Ubiquitin-associated protein 2 (Ubap2), Mus musculus (entries 1 to 160 of 320)

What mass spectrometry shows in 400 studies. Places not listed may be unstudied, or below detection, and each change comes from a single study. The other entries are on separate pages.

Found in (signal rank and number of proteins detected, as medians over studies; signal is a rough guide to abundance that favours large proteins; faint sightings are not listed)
• renal proximal tubule cells [rank 180 of 2000 (1 study)]
• ML-1 cells [rank 370 of 7000 (1 study)]
• E0771 cells [rank 380 of 6000 (1 study)]
• CGR8 cells [rank 590 of 6000 (1 study)]
• mammary tumor cells [rank 410 of 2700 (1 study)]
• blood progenitor cells [rank 800 of 8300 (1 study)]
• B16-F10 cells [rank 760 of 7400 (1 study)]
• Hoxb8 progenitor cells [rank 630 of 4800 (1 study)]
• Renca cells [rank 300 of 920 (1 study)]
• cancer-associated fibroblasts [rank 740 of 5500 (1 study)]
• Pfa1 cells [rank 690 of 4100 (1 study)]
• retinal progenitor cells [rank 750 of 4700 (1 study)]
• muscle satellite cells [rank 560 of 2700 (1 study)]
• pancreatic cancer organoids [rank 790 of 5100 (1 study)]
• preCFU-E bone marrow progenitors [rank 850 of 4400 (1 study)]
• BMA3.1A7 cells [rank 950 of 5500 (1 study)]
• blastocyst [rank 890 of 4300 (4 studies, 710 to 1300)]
• lymph node T cells [rank 1200 of 7000 (1 study)]
• pluripotent stem cells [rank 1200 of 7000 (1 study)]
• embryonic stem cells [rank 1000 of 4900 (26 studies, middle half 850 to 1300)]
• cortical cultures [rank 470 of 1100 (1 study)]
• oocytes [rank 880 of 3600 (4 studies, 620 to 2100)]
• spermatogonia [rank 1100 of 5900 (2 studies, 890 to 1400)]
• Ba/F3 cells [rank 1000 of 4900 (3 studies, 940 to 1200)]
• embryo head [rank 1300 of 7400 (1 study)]
• MPC3 cells [rank 780 of 2500 (1 study)]
• NCU10K cells [rank 940 of 3600 (1 study)]
• head [rank 1200 of 5800 (1 study)]
• MH22a cells [rank 1300 of 6300 (1 study)]
• LM3 cells [rank 1200 of 5800 (1 study)]
• cytotoxic T cells [rank 1300 of 6600 (5 studies, 1100 to 1900)]
• pancreatic epithelial cells [rank 1200 of 5400 (1 study)]
• gastruloids [rank 1200 of 5000 (1 study)]
• neural stem cells [rank 1000 of 4000 (3 studies, 1000 to 1900)]
• Neuro-2a cells [rank 1400 of 6900 (3 studies, 1100 to 1600)]
• kidney medullary cells [rank 1100 of 4200 (1 study)]
• colon (Mus musculus with Citrobacter rodentium) [rank 1200 of 4700 (1 study)]
• posterior presomitic mesoderm [rank 1500 of 7400 (1 study)]
• anterior presomitic mesoderm [rank 1500 of 7500 (1 study)]
• somites [rank 1500 of 7500 (1 study)]
• cortical neurons (Mus musculus with West Nile virus) [rank 1200 of 4800 (1 study)]
• pancreatic cancer cells [rank 1500 of 7100 (1 study)]
• Hepa 1-6 cells [rank 1400 of 6100 (2 studies, 710 to 2000)]
• CD8+ T cells [rank 1400 of 6500 (14 studies, middle half 960 to 1800)]
• ovary [rank 1600 of 7900 (1 study)]
• embryonic fibroblasts [rank 1300 of 5500 (23 studies, middle half 1100 to 1800)]
• embryo [rank 1300 of 5400 (2 studies, 1000 to 1600)]
• preMegE bone marrow progenitors [rank 1200 of 4200 (1 study)]
• full-grown oocytes [rank 1000 of 3200 (2 studies, 700 to 1400)]
• MutuDC cells [rank 1500 of 6400 (1 study)]
• granulosa cells [rank 1100 of 3200 (1 study)]
• CLU177 cells [rank 1200 of 4100 (1 study)]
• neocortex [rank 1400 of 5100 (1 study)]
• Th2 cells [rank 1600 of 7200 (2 studies)]
• IMG microglial cells [rank 1700 of 7700 (2 studies, 1700 to 1800)]
• muscle stem cells [rank 1600 of 6900 (1 study)]
• T cells [rank 1600 of 6800 (2 studies, 1400 to 1900)]
• NIH-3T3 cells [rank 1400 of 4900 (7 studies, 830 to 1600)]
• colon epithelial cells [rank 1600 of 6800 (3 studies, 760 to 2100)]
• MEF cells [rank 1400 of 5100 (1 study)]
• Hoxb8-FL cells [rank 1100 of 2600 (1 study)]
• tenocytes [rank 1600 of 6200 (1 study)]
• C2C12 cells [rank 1600 of 6100 (2 studies, 1500 to 1700)]
• neural progenitor cells [rank 1400 of 4600 (2 studies, 1300 to 1500)]
• activated splenocytes [rank 1500 of 5000 (1 study)]
• primary myoblasts [rank 1500 of 5000 (2 studies, 1300 to 1700)]
• immortalized bone marrow-derived macrophages [rank 1400 of 4400 (5 studies, 890 to 1500)]
• mini-oocytes [rank 1700 of 6000 (1 study)]
• iKras PDAC cells [rank 1600 of 5100 (1 study)]
• mIMCD-3 cells [rank 1600 of 5100 (2 studies, 1100 to 2000)]
• B16 cells [rank 1600 of 5600 (1 study)]
• osteoclasts [rank 1300 of 3400 (1 study)]
• embryonic cerebral cortex [rank 1700 of 6200 (2 studies, 1400 to 2100)]
• J774A.1 cells [rank 1700 of 5900 (1 study)]
• neuroblastoma tumor [rank 2000 of 8200 (2 studies, 1500 to 2500)]
• LLC cells [rank 1700 of 5500 (1 study)]
• lineage-negative bone marrow cells [rank 1400 of 4000 (1 study)]
• fibroblasts [rank 1800 of 6400 (2 studies, 980 to 2700)]
• intestinal organoids [rank 1600 of 4600 (3 studies, 1300 to 3300)]
• leukemia stem cells [rank 1900 of 6100 (2 studies, 1400 to 2400)]
• spermatocytes [rank 2000 of 7000 (1 study)]
• AML cells [rank 1800 of 5600 (1 study)]
• Th17 cells [rank 1600 of 4600 (2 studies, 1500 to 1800)]
• reticulocytes [rank 1100 of 1900 (1 study)]
• CT26 cells [rank 1200 of 2100 (1 study)]
• MII oocytes [rank 1800 of 5200 (2 studies, 1700 to 2000)]
• CD4+ T cells [rank 2100 of 7100 (6 studies, 1300 to 4400)]
• bEnd.3 cells [rank 1900 of 5300 (2 studies, 1200 to 2500)]
• lung adenocarcinoma cells [rank 1900 of 5500 (1 study)]
• spinal cord neural stem cells [rank 1900 of 5400 (1 study)]
• lung tumor-derived cells [rank 1100 of 1800 (1 study)]
• morula [rank 1700 of 4300 (2 studies, 1400 to 2000)]
• spinal cord stem cell cultures [rank 1800 of 4900 (1 study)]
• RAW264.7 cells [rank 1900 of 5300 (3 studies, 1700 to 2700)]
• bone marrow-derived macrophages [rank 2100 of 6300 (5 studies, 1500 to 4000)]
• colon crypt stem cells [rank 1100 of 1600 (1 study)]
• LSK hematopoietic stem and progenitor cells [rank 1000 of 1500 (1 study)]
• Pfa1 embryonic fibroblasts [rank 1200 of 1900 (1 study)]
• muscle [rank 1600 of 3500 (1 study)]
• activated B cells [rank 2400 of 7800 (2 studies, 1700 to 3200)]
• KP-1 cells [rank 1700 of 3600 (1 study)]
• lung tumor [rank 2000 of 5000 (2 studies, 1200 to 2800)]
• mast cells [rank 2300 of 6600 (1 study)]
• γδT17 cells [rank 2200 of 6100 (1 study)]
• thymus [rank 2500 of 7800 (3 studies, 1700 to 2800)]
• cardiac outflow tract [rank 2200 of 6200 (1 study)]
• naive CD4+ T cells [rank 1700 of 3800 (1 study)]
• pre-B cells [rank 1600 of 3000 (2 studies, 1200 to 2000)]
• skeletal muscle [rank 1800 of 3800 (9 studies, middle half 1600 to 2200)]
• immortalized macrophages [rank 2000 of 4900 (1 study)]
• KPK cells [rank 1700 of 3700 (1 study)]
• late 1-cell embryo [rank 2100 of 5200 (2 studies)]
• cortical GFP-negative cells [rank 2000 of 4700 (1 study)]
• primary hepatocytes [rank 2100 of 4900 (2 studies, 1600 to 2600)]
• hepatocytes [rank 2400 of 6600 (3 studies, 1400 to 4100)]
• 3T3-L1 adipocytes [rank 1600 of 3000 (1 study)]
• diaphragm [rank 2400 of 6100 (1 study)]
• activated CD4+ T cells [rank 2100 of 4600 (2 studies, 2100 to 2200)]
• GT1-7 cells [rank 1900 of 3700 (1 study)]
• pancreas [rank 2600 of 7000 (3 studies, 1100 to 3300)]
• cortical neurons [rank 2400 of 5800 (6 studies, 1300 to 4100)]
• bone marrow monocytes [rank 2100 of 4100 (1 study)]
• bone marrow pro/pre-B cells [rank 2100 of 4200 (1 study)]
• spleen [rank 2800 of 7500 (7 studies, 2300 to 3600)]
• lens [rank 1800 of 3100 (2 studies, 1600 to 2100)]
• C2C12 myotubes [rank 2400 of 5300 (2 studies, 2000 to 2700)]
• soleus muscle [rank 2300 of 4800 (5 studies, 1200 to 2900)]
• skin fibroblasts [rank 2400 of 5400 (1 study)]
• Paneth cells (Mus musculus with Salmonella enterica) [rank 2200 of 4600 (1 study)]
• podocytes [rank 2900 of 7400 (1 study)]
• hippocampal neurons [rank 3000 of 8000 (1 study)]
• 1-cell embryo [rank 1700 of 2500 (1 study)]
• Paneth cells [rank 2300 of 4600 (1 study)]
• pericytes [rank 2400 of 5000 (1 study)]
• muscle-tendon junction [rank 2000 of 3400 (1 study)]
• retina [rank 2800 of 6500 (4 studies, 2100 to 4800)]
• intestine [rank 3000 of 7600 (3 studies, 2100 to 3000)]
• gastrocnemius muscle [rank 2200 of 4100 (3 studies, 1000 to 2700)]
• testis [rank 3100 of 7800 (4 studies, 2500 to 4800)]
• AML12 cells [rank 2200 of 4100 (3 studies, 1900 to 2600)]
• small intestine [rank 2500 of 5200 (1 study)]
• hepatoma cells [rank 3300 of 8600 (1 study)]
• thalamus [rank 3300 of 8800 (1 study)]
• small cell lung cancer cells [rank 2700 of 5700 (1 study)]
• dorsal root ganglion [rank 3200 of 7900 (3 studies, 1400 to 3500)]
• quadriceps muscle [rank 2500 of 4700 (2 studies, 2400 to 2600)]
• induced regulatory T cells [rank 2300 of 3800 (1 study)]
• B cells [rank 3100 of 7000 (2 studies, 2200 to 4000)]
• paw skin [rank 3100 of 6900 (2 studies)]
• pancreatic islets [rank 3400 of 8400 (3 studies, 3200 to 4400)]
• calvarial osteoblasts [rank 2600 of 4800 (1 study)]
• heart left ventricle [rank 2200 of 3500 (2 studies, 1600 to 2900)]
• BV-2 cells [rank 3000 of 6200 (3 studies, 1200 to 3200)]
• left atrium [rank 2800 of 5500 (1 study)]
• N9 microglia [rank 3100 of 6300 (1 study)]
• round spermatids [rank 3000 of 6100 (2 studies, 2500 to 3600)]
• fetal liver HSPCs [rank 2400 of 3800 (1 study)]
• cecum [rank 2600 of 4200 (1 study)]
• liver sinusoidal endothelial cells [rank 3200 of 6500 (1 study)]
• NSC-34 cells [rank 3200 of 6300 (1 study)]